== Glycerophosphoethanolamine ==

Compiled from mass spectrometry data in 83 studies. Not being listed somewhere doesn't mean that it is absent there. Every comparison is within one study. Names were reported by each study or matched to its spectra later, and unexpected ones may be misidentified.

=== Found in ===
  blood plasma (Homo sapiens) [13 studies]
  lung (Mus musculus) [4 studies]
  blood serum (Mus musculus) [4 studies]
  blood plasma (Mus musculus) [4 studies]
  blood serum (Homo sapiens) [3 studies]
  feces (Homo sapiens) [3 studies]
  liver (Mus musculus) [3 studies]
  gastrocnemius muscle (Mus musculus) [3 studies]
  skeletal muscle (Bos taurus) [2 studies]
  urine (Homo sapiens) [2 studies]
  cecal contents (Mus musculus) [2 studies]
  feces (Mus musculus) [2 studies]
  heart (Mus musculus) [2 studies]
  kidney (Mus musculus) [2 studies]
  right ventricle (Rattus norvegicus) [2 studies]
  edible part (Allium cepa) [1 study]
  edible part (Beta vulgaris) [1 study]
  MDCK cells (Canis lupus familiaris) [1 study]
  edible part (Capsicum annuum) [1 study]
  edible part (Cicer arietinum) [1 study]
  cultured cells (Cryptococcus neoformans) [1 study]
  larva (Danio rerio) [1 study]
  edible part (Daucus carota) [1 study]
  edible part (Fragaria x ananassa) [1 study]
  edible part (Glycine max) [1 study]
  blood serum (Homo sapiens with Plasmodium falciparum) [1 study]
  liver (Homo sapiens) [1 study]
  MCF7 cells (Homo sapiens) [1 study]
  HK-2 cells (Homo sapiens) [1 study]
  786-O cells (Homo sapiens) [1 study]
  786-M1A cells (Homo sapiens) [1 study]
  786-M2A cells (Homo sapiens) [1 study]
  HOG cells (Homo sapiens) [1 study]
  neutrophils (Homo sapiens) [1 study]
  fallopian tube epithelial cells (Homo sapiens) [1 study]
  ovarian cancer cells (Homo sapiens) [1 study]
  left ventricle (Homo sapiens) [1 study]
  cerebrospinal fluid (Homo sapiens) [1 study]
  skin-derived cells (Homo sapiens) [1 study]
  lymphoblastoid cells (Homo sapiens) [1 study]
  lung tumor (Homo sapiens) [1 study]
  T cells (Homo sapiens) [1 study]
  IMR-90 cells (Homo sapiens) [1 study]
  clear cell renal cell carcinoma (Homo sapiens) [1 study]
  kidney (Homo sapiens) [1 study]
  glioma stem cells (Homo sapiens) [1 study]
  edible part (Lactuca sativa) [1 study]
  small intestine (Mus musculus) [1 study]
  bone marrow (Mus musculus) [1 study]
  brain (Mus musculus) [1 study]
  hindbrain (Mus musculus) [1 study]
  cecal contents (Mus musculus with Clostridioides difficile) [1 study]
  kidney cortex (Mus musculus) [1 study]
  blood plasma (Mus musculus with Plasmodium chabaudi) [1 study]
  podocytes (Mus musculus) [1 study]
  CD4+ T cells (Mus musculus) [1 study]
  colon (Mus musculus) [1 study]
  spleen (Mus musculus) [1 study]
  skeletal muscle (tibialis anterior) (Mus musculus) [1 study]
  skeletal muscle (upper arm) (Mus musculus) [1 study]
  4T1 cells (Mus musculus) [1 study]
  cecum (Mus musculus with Escherichia coli) [1 study]
  cecum (Mus musculus) [1 study]
  kidney epithelial cells (Mus musculus) [1 study]
  spleen B cells (Mus musculus) [1 study]
  cultured kidney cells (Mus musculus) [1 study]
  colon contents (Mus musculus) [1 study]
  colon mucosa (Mus musculus) [1 study]
  stomach contents (Mus musculus) [1 study]
  proximal small intestine contents (Mus musculus) [1 study]
  mid small intestine contents (Mus musculus) [1 study]
  distal small intestine contents (Mus musculus) [1 study]
  bronchoalveolar lavage fluid (Mus musculus) [1 study]
  bone marrow-derived macrophages (Mus musculus) [1 study]
  bone marrow-derived macrophages (Mus musculus with Escherichia coli) [1 study]
  CD8+ T cells (Mus musculus) [1 study]
  edible part (Musa acuminata) [1 study]
  edible part (Ocimum basilicum) [1 study]
  rumen fluid (Ovis aries) [1 study]
  edible part (Phaseolus vulgaris) [1 study]
  edible part (Prunus persica) [1 study]
  liver (Rattus norvegicus) [1 study]
  hippocampus (Rattus norvegicus) [1 study]
  blood plasma (Rattus norvegicus) [1 study]
  adult female worms (Schistosoma mansoni) [1 study]
  edible part (Solanum lycopersicum) [1 study]
  edible part (Solanum tuberosum) [1 study]
  edible part (Spinacia oleracea) [1 study]
  cultured cells (Toxoplasma gondii) [1 study]
  tachyzoites (Toxoplasma gondii) [1 study]
  bradyzoite tissue cysts (Toxoplasma gondii) [1 study]
  cultured cells (Trypanosoma brucei brucei) [1 study]
  edible part (Zea mays) [1 study]
  feces (microbial community with Homo sapiens) [1 study]
  cultured cells (fungal symbiont) [1 study]

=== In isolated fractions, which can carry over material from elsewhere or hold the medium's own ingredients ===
  heart interstitial fluid, interstitial fluid (Mus musculus) [1 study]
  kidney interstitial fluid, interstitial fluid (Mus musculus) [1 study]
  liver interstitial fluid, interstitial fluid (Mus musculus) [1 study]
  lung interstitial fluid, interstitial fluid (Mus musculus) [1 study]

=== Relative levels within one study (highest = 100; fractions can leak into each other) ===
  Mus musculus: kidney 100, lung 56, liver 21, heart 7
  Mus musculus: kidney interstitial fluid interstitial fluid 100, lung interstitial fluid interstitial fluid 35, liver interstitial fluid interstitial fluid 16, heart interstitial fluid interstitial fluid 7
  Homo sapiens: HK-2 cells 100, 786-M2A cells 65, 786-M1A cells 41, 786-O cells 27

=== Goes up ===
  heat-killed E. coli (18 h) vs untreated [bone marrow-derived macrophages from WT mice]: 2.6× (n=6)
  heat-killed E. coli (18 h) vs untreated, in RagA knockout [bone marrow-derived macrophages from tamoxifen-induced Cre RagA knockout mice]: 4.1× (n=6)
  24 h after C. difficile challenge vs before challenge [cecal content of cefoperazone-treated adult C57BL/6 mice]: 1.8× (n=7)
  30 h after C. difficile challenge vs before challenge [cecal content of cefoperazone-treated adult C57BL/6 mice]: 2.6× (n=7)
  high-cellulose purified diet vs low-fiber purified diet, both with anti-PD-1 [feces of female C57BL/6J mice bearing subcutaneous tumors]: 2.8× (n=6)
  high-cellulose purified diet with 8% inulin vs low-fiber purified diet, both with anti-PD-1 [feces of female C57BL/6J mice bearing subcutaneous tumors]: 14× (n=6)
  BAY 2402234 vs DMSO, in empty-vector cells [human HOG oligodendroglioma cells expressing empty vector]: 2.2× (n=8)
  BAY 2402234 vs DMSO, in IDH1 R132H cells [human HOG oligodendroglioma cells expressing IDH1 R132H]: 1.6× (n=8)
  IDH1 R132H vs empty vector, both with DMSO [human HOG oligodendroglioma cells expressing IDH1 R132H vs human HOG oligodendroglioma cells expressing empty vector]: 1.7× (n=8)
  vitamin A-deficient diet vs regular chow, in wild type mice [kidney cortex of adult male C57BL/6 mice]: 1.8× (n=4)
  maternal Western-style diet vs maternal chow diet [liver of weanling male mice born to dams fed chow or Western-style diet]: 6.2× (n=3)
  7 Gy irradiation vs not irradiated, both iron-infused [spleen of mice]: 1.6× (n=5)
  8 Gy irradiation vs not irradiated, both iron-infused [spleen of mice]: 2.2× (n=5)

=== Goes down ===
  786-M1A ccRCC cells vs HK2 renal epithelial cells [human 786-M1A clear cell renal carcinoma metastatic cells cultured in Plasmax with 2.5% FBS vs human HK2 renal proximal tubule epithelial cells cultured in Plasmax with 2.5% FBS]: 1.7× (n=12)
  786-O ccRCC cells vs HK2 renal epithelial cells [human 786-O clear cell renal carcinoma cells cultured in Plasmax with 2.5% FBS vs human HK2 renal proximal tubule epithelial cells cultured in Plasmax with 2.5% FBS]: 2.7× (n=12)
  ascorbate vs no ascorbate (24 h) [unpaired adult female Schistosoma mansoni worms cultured in vitro]: 1.7× (n=5)
  bleomycin (1 week) vs saline [bronchoalveolar lavage fluid of adult male C57BL/6 mice]: 3.6× (n=6)
  bleomycin (4 weeks) vs saline [bronchoalveolar lavage fluid of adult male C57BL/6 mice]: 2.1× (n=6)
  G6pd knockout vs G6pd control [activated splenic naive CD8+ T cells from male C57BL/6J mice, cultured with anti-CD3, anti-CD28 and IL-2 for 24 h]: 4.9× (n=3)
  Pgd knockout vs Pgd flox/flox control [activated splenic CD8+ T cells from mice, cultured 24 h with anti-CD3, anti-CD28 and IL-2]: 1.6× (n=3)
  amoxicillin vs vehicle [luminal contents of the cecum of C57BL/6 mice]: 2.6× (n=6)
  9 Gy irradiation vs not irradiated, both after saline infusion [colon of mice]: 3× (n=4)
  amoxicillin vs vehicle [luminal contents of the colon of C57BL/6 mice]: 2.9× (n=5)
  amoxicillin vs vehicle [luminal contents of the distal small intestine of C57BL/6 mice]: 3.4× (n=6)
  SLU-PP-915 vs vehicle, both after transverse aortic constriction [heart tissue of mice]: 1.7× (n=5)
  pregnancy day 18-20 vs nulliparous [liver of female rats]: 3.4× (n=6)

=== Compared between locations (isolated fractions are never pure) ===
  kidney vs heart [Mus musculus]: 10× higher (n=8)
  kidney vs heart interstitial fluid [Mus musculus interstitial fluid]: 11× higher (n=8)
  liver vs heart [Mus musculus]: 2.6× higher (n=8)
  liver vs heart interstitial fluid [Mus musculus interstitial fluid]: 1.8× higher (n=8)
  lung vs heart [Mus musculus]: 8.2× higher (n=7)
  lung vs heart interstitial fluid [Mus musculus interstitial fluid]: 7× higher (n=8)